## GTF2E2 Transcription initiation factor IIE subunit beta in Gallus gallus

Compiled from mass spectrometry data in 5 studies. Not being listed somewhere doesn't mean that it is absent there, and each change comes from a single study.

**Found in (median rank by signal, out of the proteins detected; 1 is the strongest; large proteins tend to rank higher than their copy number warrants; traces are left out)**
bursa of Fabricius (Gallus gallus with Reticuloendotheliosis virus): no. 2300 of 5600 (1 study)
DT40 cells: no. 2900 of 5100 (2 studies, 2800 to 3000)
midbrain: no. 3400 of 5800 (1 study)

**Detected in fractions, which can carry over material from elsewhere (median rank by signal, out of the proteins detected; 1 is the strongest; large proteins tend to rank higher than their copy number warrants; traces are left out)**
DT40 cells, chromatin: no. 1200 of 4200 (1 study)

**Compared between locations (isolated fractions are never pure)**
migrasomes (trypsin) vs cell body, in Gallus gallus embryo cells: 1.5× lower (n=2)